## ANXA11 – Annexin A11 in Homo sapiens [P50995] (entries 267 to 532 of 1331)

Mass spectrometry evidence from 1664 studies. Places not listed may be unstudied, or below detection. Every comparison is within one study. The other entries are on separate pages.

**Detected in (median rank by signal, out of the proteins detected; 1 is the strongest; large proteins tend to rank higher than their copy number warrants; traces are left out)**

  Tig120 fibroblasts  rank 440 of 3500 (1 study)
  HCT-15 cells  rank 570 of 5900 (2 studies, 380 to 760)
  bone marrow leukemic blasts  rank 350 of 2200 (1 study)
  A549 cells (Homo sapiens with Influenza A virus)  rank 630 of 7100 (4 studies, 430 to 700)
  HK-2 cells (Homo sapiens with Severe acute respiratory syndrome coronavirus 2)  rank 490 of 4300 (1 study)
  RPE1 cells  rank 420 of 3000 (5 studies, 330 to 620)
  exocrine pancreas  rank 570 of 5800 (2 studies, 520 to 620)
  stratum corneum  rank 450 of 3500 (1 study)
  tumor pericytes  rank 570 of 5600 (1 study)
  aortic smooth muscle cells  rank 550 of 5300 (1 study)
  SGBS preadipocytes  rank 390 of 2600 (1 study)
  muscle-tendon tissue  rank 420 of 3000 (1 study)
  QH cells  rank 450 of 3500 (1 study)
  limbal epithelial stem cells  rank 490 of 4100 (1 study)
  HEK293 Flp-In cells  rank 700 of 8400 (1 study)
  articular chondrocytes  rank 650 of 7200 (1 study)
  coronary artery smooth muscle cells  rank 470 of 3800 (1 study)
  iPSC-derived podocytes  rank 440 of 3400 (1 study)
  appendix  rank 340 of 2000 (1 study)
  alveoli  rank 290 of 1400 (1 study)
  carotid artery  rank 270 of 1200 (2 studies, 180 to 350)
  brain microvascular endothelial cells  rank 540 of 4900 (5 studies, 480 to 660)
  thrombus  rank 320 of 1800 (2 studies, 210 to 440)
  A1847 cells  rank 510 of 4400 (1 study)
  DLD-1 cells  rank 500 of 4200 (8 studies, middle half 480 to 580)
  nasal mucosa  rank 380 of 2400 (2 studies, 220 to 540)
  MRC-5 cells (Homo sapiens with Simian adenovirus Y25 with Severe acute respiratory syndrome coronavirus 2)  rank 600 of 5900 (1 study)
  pancreatic neuroendocrine neoplasm  rank 650 of 7000 (1 study)
  mobilized peripheral blood CD34+ cells  rank 710 of 8300 (1 study)
  Hep3B2.1-7 cells  rank 640 of 6600 (1 study)
  HaCaT cells  rank 380 of 2300 (10 studies, middle half 280 to 490)
  NB4 cells  rank 550 of 4900 (2 studies, 380 to 720)
  A549 cells (Homo sapiens with Influenza B virus)  rank 580 of 5300 (1 study)
  trophectoderm stem cells  rank 430 of 3000 (1 study)
  colon organoids  rank 460 of 3300 (3 studies, 320 to 510)
  perirhinal cortex  rank 550 of 4900 (1 study)
  prostate  rank 400 of 2500 (5 studies, 260 to 1300)
  adipocytes  rank 480 of 3700 (2 studies, 280 to 680)
  MUTZ-3 cells  rank 510 of 4200 (1 study)
  SK-HEP-1 cells  rank 480 of 3600 (1 study)
  PLB-985 cells  rank 610 of 5900 (1 study)
  mural thrombus  rank 330 of 1700 (1 study)
  pancreatic duct-like organoids  rank 570 of 5200 (2 studies, 330 to 810)
  iPSC-derived microglia  rank 550 of 4800 (4 studies, 250 to 770)
  OCI-AML3 cells  rank 530 of 4300 (3 studies, 470 to 840)
  jejunal mucosa  rank 650 of 6400 (1 study)
  kidney tubulointerstitium  rank 670 of 6800 (1 study)
  bone marrow mesenchymal stromal cells  rank 570 of 4800 (2 studies, 470 to 670)
  BT-549 cells  rank 630 of 5900 (4 studies, 370 to 740)
  entorhinal cortex  rank 570 of 4800 (1 study)
  OCI-AML5 cells  rank 630 of 5900 (1 study)
  ML-2 cells  rank 630 of 5800 (1 study)
  BT40 cells  rank 560 of 4600 (1 study)
  NUGC cells  rank 390 of 2200 (1 study)
  SET-2 cells  rank 630 of 5900 (1 study)
  epithelial cells  rank 440 of 2900 (1 study)
  patient-derived tumoroids  rank 670 of 6600 (1 study)
  lymph node  rank 370 of 2000 (1 study)
  brown adipocytes  rank 460 of 3100 (1 study)
  MDA-MB-435 cells  rank 370 of 2000 (1 study)
  small intestine epithelium  rank 250 of 890 (1 study)
  MDA-MB-468 cells  rank 650 of 6200 (4 studies, 550 to 970)
  K562 cells  rank 640 of 5900 (23 studies, middle half 500 to 1000)
  HFFF-TERT fibroblasts  rank 690 of 6900 (2 studies, 600 to 780)
  lung tumor  rank 570 of 4700 (5 studies, 360 to 650)
  bladder cancer cell lines  rank 580 of 4900 (1 study)
  cultured cancer cells  rank 760 of 8300 (1 study)
  kidney tubular epithelial cells  rank 810 of 9200 (1 study)
  colorectal adenoma  rank 610 of 5200 (2 studies, 460 to 760)
  NUGC-4 cells  rank 410 of 2300 (1 study)
  fibroblasts (Homo sapiens with human cytomegalovirus)  rank 690 of 6600 (1 study)
  spleen  rank 480 of 3200 (1 study)
  HFE145 cells  rank 420 of 2400 (1 study)
  MV4-11 cells  rank 680 of 6300 (6 studies, 500 to 880)
  iPSC-derived myoblasts  rank 650 of 5700 (1 study)
  CD8+ T cell clones  rank 460 of 2800 (1 study)
  maternal-fetal contact region  rank 300 of 1200 (1 study)
  H226 cells  rank 480 of 3100 (1 study)
  U1 cells (Homo sapiens with Human immunodeficiency virus 1)  rank 690 of 6400 (1 study)
  colon cancer cells  rank 670 of 6100 (1 study)
  organotypic epidermis  rank 700 of 6700 (1 study)
  myospheres  rank 430 of 2500 (1 study)
  lung  rank 460 of 2900 (10 studies, middle half 390 to 600)
  A549 cells (Homo sapiens with Human adenovirus C serotype 5)  rank 650 of 5600 (1 study)
  UM-UC-3 cells  rank 560 of 4100 (2 studies, 430 to 680)
  ARPE-19 cells  rank 700 of 6600 (2 studies)
  A375 cells  rank 640 of 5500 (15 studies, middle half 580 to 780)
  RS4;11 cells  rank 670 of 5800 (1 study)
  iPSC-derived astrocytes (Homo sapiens with JC polyomavirus)  rank 760 of 7600 (1 study)
  skeletal muscle myotubes  rank 510 of 3400 (2 studies)
  HFF-1 cells (Homo sapiens with Human betaherpesvirus 5)  rank 620 of 5100 (1 study)
  OKF6/TERT1 cells  rank 560 of 4100 (1 study)
  pancreatic stroma  rank 390 of 2000 (1 study)
  urinary bladder  rank 490 of 3100 (2 studies, 480 to 490)
  Panc 10.05 cells  rank 650 of 5500 (1 study)
  trigeminal ganglion  rank 420 of 2300 (1 study)
  HFFF-TERT fibroblasts (Homo sapiens with Vaccinia virus)  rank 740 of 6900 (2 studies, 680 to 800)
  skin dermal-epidermal junction  rank 270 of 920 (1 study)
  HCT116 cells  rank 650 of 5400 (32 studies, middle half 570 to 890)
  EA.hy926 cells  rank 790 of 7900 (2 studies, 670 to 910)
  acute myeloid leukemia cells  rank 580 of 4300 (1 study)
  CD34+ bone marrow cells  rank 570 of 4100 (1 study)
  RC-K8 cells  rank 790 of 7800 (1 study)
  NCI-H2030 cells  rank 670 of 5600 (2 studies, 400 to 950)
  leukocytes  rank 270 of 880 (1 study)
  ascending colon  rank 430 of 2300 (1 study)
  MOLM-13 cells  rank 620 of 4800 (4 studies, 370 to 900)
  esophageal epithelium  rank 450 of 2500 (1 study)
  EBC-1 cells  rank 640 of 5000 (2 studies, 460 to 810)
  cultured adipocytes  rank 700 of 6000 (1 study)
  SNU-C5 cells  rank 810 of 8000 (1 study)
  kidney cortex  rank 500 of 3100 (3 studies, 300 to 600)
  bronchoalveolar lavage fluid  rank 390 of 1800 (5 studies, 110 to 570)
  A549 cells (Homo sapiens with Severe acute respiratory syndrome coronavirus 2)  rank 580 of 4100 (4 studies, 400 to 720)
  3D bone model  rank 520 of 3300 (1 study)
  alveolar type 2 epithelial cells  rank 460 of 2600 (1 study)
  melanoma  rank 780 of 7300 (3 studies, 610 to 2700)
  U937 cells  rank 670 of 5400 (6 studies, 450 to 1100)
  U-87 MG cells  rank 790 of 7400 (3 studies, 720 to 910)
  outer annulus fibrosus  rank 360 of 1500 (1 study)
  blood platelets  rank 470 of 2600 (4 studies, 350 to 760)
  SNU-C5 cells (Homo sapiens with Escherichia coli)  rank 880 of 9100 (1 study)
  soleus muscle  rank 630 of 4700 (2 studies, 560 to 700)
  liver sinusoidal endothelial cells  rank 770 of 6800 (1 study)
  THP-1 cells  rank 620 of 4400 (19 studies, middle half 470 to 790)
  KG-1a cells  rank 720 of 6000 (1 study)
  Caco-2 cells  rank 620 of 4500 (7 studies, 340 to 1800)
  PANC-1 and stellate cell co-culture  rank 440 of 2200 (1 study)
  tumor  rank 740 of 6200 (1 study)
  jejunal enterocytes  rank 730 of 6200 (1 study)
  oral squamous cell carcinoma  rank 630 of 4600 (1 study)
  PNT1A cells  rank 680 of 5300 (1 study)
  gastric cancer cell lines  rank 810 of 7500 (1 study)
  glomerulus  rank 360 of 1400 (5 studies, 250 to 400)
  KMS-34 cells  rank 640 of 4700 (1 study)
  mature scar  rank 350 of 1400 (1 study)
  A431 cells  rank 740 of 6200 (4 studies, 430 to 1600)
  HFFF-TERT fibroblasts (Homo sapiens with Human betaherpesvirus 5)  rank 790 of 7000 (2 studies, 580 to 1000)
  glomeruli  rank 330 of 1200 (4 studies, 230 to 530)
  CA1 region of hippocampus  rank 690 of 5300 (1 study)
  skin epidermis  rank 150 of 240 (1 study)
  BEAS-2B cells  rank 480 of 2500 (3 studies, 360 to 590)
  fibroblastic foci  rank 430 of 2000 (2 studies, 350 to 510)
  skull  rank 620 of 4200 (2 studies, 270 to 970)
  synovial fibroblasts  rank 610 of 4100 (2 studies, 260 to 960)
  trophectoderm-like cells  rank 890 of 8600 (1 study)
  JeKo-1 cells  rank 720 of 5500 (1 study)
  AML cells  rank 740 of 5800 (4 studies, 510 to 1100)
  aortic endothelial cells  rank 760 of 6100 (2 studies, 480 to 1000)
  bone marrow mesenchymal progenitor cells  rank 570 of 3500 (1 study)
  SUIT-2.028 cells  rank 400 of 1700 (1 study)
  pancreas  rank 580 of 3600 (6 studies, 190 to 670)
  ReN-derived astrocytes  rank 470 of 2300 (1 study)
  midbrain organoids  rank 770 of 6300 (1 study)
  bile duct  rank 510 of 2800 (2 studies, 440 to 590)
  HPDE cells  rank 490 of 2500 (1 study)
  HFFF2 cells (Homo sapiens with Human betaherpesvirus 5)  rank 810 of 6800 (1 study)
  SiHa cells (Homo sapiens with Human papillomavirus type 16)  rank 610 of 3900 (1 study)
  Jurkat cells  rank 750 of 5900 (18 studies, middle half 610 to 1000)
  cardiac endothelial cells  rank 900 of 8400 (1 study)
  OCI-AML2 cells  rank 710 of 5200 (2 studies, 680 to 750)
  rectal cancer  rank 620 of 4000 (1 study)
  A549 cells (Homo sapiens with Simian adenovirus Y25 with Severe acute respiratory syndrome coronavirus 2)  rank 790 of 6400 (1 study)
  intrahepatic cholangiocarcinoma cell lines  rank 510 of 2700 (1 study)
  Ishikawa cells  rank 720 of 5400 (2 studies, 540 to 910)
  thyroid gland  rank 620 of 4000 (3 studies, 480 to 630)
  prostate cancer organoids  rank 840 of 7100 (1 study)
  aortic valve  rank 610 of 3800 (1 study)
  tubulointerstitium  rank 360 of 1300 (1 study)
  HMy2.C1R cells  rank 870 of 7700 (1 study)
  A375R cells  rank 750 of 5600 (1 study)
  BT-474 cells  rank 770 of 5800 (4 studies, 510 to 1400)
  fibroblasts (Homo sapiens with Murine respirovirus)  rank 860 of 7300 (1 study)
  UT-7 cells  rank 770 of 5900 (1 study)
  A549-ACE2 cells (Homo sapiens with Severe acute respiratory syndrome coronavirus 2)  rank 760 of 5700 (3 studies, 450 to 1100)
  tear fluid and conjunctival cells  rank 330 of 1100 (1 study)
  MRC-5 cells  rank 600 of 3500 (3 studies, 540 to 840)
  melanoma tumor  rank 530 of 2700 (1 study)
  terminal ileum  rank 400 of 1500 (1 study)
  UPMD2 cells  rank 570 of 3200 (1 study)
  liver endothelial cells  rank 940 of 8400 (1 study)
  B-ALL cells  rank 440 of 1800 (1 study)
  MKN cells  rank 480 of 2200 (1 study)
  proximal colon  rank 400 of 1600 (1 study)
  coronary artery  rank 300 of 880 (1 study)
  hepatic progenitor cells  rank 600 of 3400 (1 study)
  RMG-1 cells  rank 520 of 2500 (1 study)
  pancreatic islets  rank 700 of 4700 (3 studies, 340 to 730)
  cardiac fibroblasts  rank 580 of 3200 (2 studies, 500 to 660)
  renal proximal tubular epithelial cells  rank 900 of 7500 (1 study)
  DKFZ-BT40 cells  rank 780 of 5600 (1 study)
  Flp-In 293 cells  rank 910 of 7700 (1 study)
  Kasumi-1 cells  rank 750 of 5200 (2 studies, 580 to 920)
  PL-21 cells  rank 790 of 5700 (1 study)
  meningioma  rank 420 of 1600 (2 studies, 210 to 620)
  Hs 578T cells  rank 790 of 5800 (1 study)
  SD-1 cells  rank 790 of 5700 (1 study)
  1321N1 cells  rank 1100 of 11000 (1 study)
  Ramos cells  rank 700 of 4500 (5 studies, 570 to 860)
  MDA-MB-436 cells  rank 430 of 1600 (1 study)
  upper respiratory tract swabs (Homo sapiens with Severe acute respiratory syndrome coronavirus 2)  rank 370 of 1200 (1 study)
  SW480 and SW620 cells  rank 640 of 3700 (1 study)
  U2OS cells  rank 780 of 5400 (17 studies, middle half 590 to 940)
  JHOC-5 cells  rank 880 of 6900 (2 studies, 860 to 900)
  IGROV1 cells  rank 760 of 5200 (1 study)
  urothelial cells  rank 920 of 7500 (1 study)
  HT-1080 cells  rank 760 of 5000 (5 studies, 580 to 990)
  olfactory mucosa  rank 620 of 3300 (1 study)
  breast tumor  rank 610 of 3200 (9 studies, middle half 500 to 830)
  epiretinal membrane  rank 360 of 1200 (1 study)
  A2780 cells  rank 840 of 6100 (4 studies, 640 to 1100)
  THP-1 cells (Homo sapiens with Semliki Forest virus)  rank 750 of 4900 (1 study)
  Expi293F cells  rank 630 of 3400 (1 study)
  kidney endothelial cells  rank 990 of 8500 (1 study)
  Huh1 cells  rank 830 of 5900 (2 studies, 390 to 1300)
  urothelial cells (Homo sapiens with BK polyomavirus)  rank 940 of 7500 (1 study)
  AC16 cells  rank 870 of 6500 (2 studies, 810 to 930)
  renal proximal tubular epithelial cells (Homo sapiens with BK polyomavirus)  rank 940 of 7500 (1 study)
  stem cell-derived cardiomyocyte aggregates  rank 680 of 4000 (1 study)
  MIA PaCa-2 cells  rank 780 of 5200 (12 studies, middle half 580 to 1200)
  fibroblasts (Homo sapiens with Human betaherpesvirus 5)  rank 900 of 6900 (1 study)
  urine  rank 380 of 1200 (10 studies, middle half 310 to 480)
  A549-ACE2 cells  rank 820 of 5700 (3 studies, 500 to 990)
  lung endothelial cells  rank 1000 of 8500 (1 study)
  SU.86.86 cells  rank 970 of 7900 (1 study)
  SCC13 cells  rank 720 of 4400 (1 study)
  MSTO-211H spheroids  rank 210 of 360 (1 study)
  intermediate monocytes  rank 700 of 4100 (1 study)
  SK-MEL-147 cells  rank 980 of 8000 (1 study)
  proximal tubular epithelial cells  rank 880 of 6400 (1 study)
  lung microvascular endothelial cells  rank 750 of 4600 (1 study)
  intervertebral disc (Homo sapiens with Mycobacterium tuberculosis)  rank 410 of 1400 (1 study)
  uterosacral ligament  rank 330 of 870 (1 study)
  prostate cancer cells  rank 750 of 4500 (4 studies, 140 to 2300)
  distal colon  rank 440 of 1600 (1 study)
  adipose-derived stem cells  rank 620 of 3100 (1 study)
  ovary  rank 670 of 3600 (2 studies, 250 to 1100)
  myoblasts (Homo sapiens with Zika virus)  rank 640 of 3300 (1 study)
  germinal vesicle oocytes  rank 870 of 6000 (1 study)
  decidua  rank 490 of 1900 (1 study)
  GP2d cells  rank 880 of 6200 (1 study)
  A431/CCKBR cells  rank 670 of 3500 (1 study)
  H4 neuroglioma cells  rank 660 of 3500 (1 study)
  143B cells  rank 760 of 4500 (1 study)
  brain endothelial cells  rank 1000 of 8500 (1 study)
  RPTEC/TERT1 cells  rank 580 of 2700 (1 study)
  pancreatic ductal adenocarcinoma cells  rank 430 of 1400 (1 study)
  dermal microvascular endothelial cells  rank 930 of 6700 (2 studies, 640 to 1200)
  skeletal muscle fibers  rank 540 of 2300 (6 studies, 300 to 1200)
  cytotrophoblast progenitor cells  rank 620 of 2900 (1 study)
  LNCaP AI cells  rank 940 of 6700 (1 study)
  cervix  rank 250 of 460 (1 study)
  hippocampus  rank 740 of 4100 (4 studies, 720 to 790)
  fibroblasts  rank 880 of 5700 (6 studies, 250 to 1300)
  Huh7 cells  rank 960 of 6900 (13 studies, middle half 760 to 1400)
  coronary artery endothelial cells  rank 730 of 3900 (4 studies, 580 to 1300)
  glioblastoma cells  rank 930 of 6400 (5 studies, 410 to 1500)
  kidney  rank 630 of 3000 (9 studies, middle half 500 to 720)
  NCM460 cells  rank 430 of 1300 (1 study)
  KBM-7 cells  rank 1000 of 7500 (1 study)
  SCC61 cells  rank 670 of 3300 (1 study)
  stool microbiome (microbial community with Homo sapiens)  rank 310 of 720 (1 study)
  podocytes  rank 610 of 2700 (2 studies, 540 to 680)
  lymphoblastoid cells  rank 710 of 3600 (2 studies, 560 to 860)
  stool  rank 230 of 370 (1 study)
  primary hepatocytes  rank 830 of 4900 (3 studies, 740 to 1900)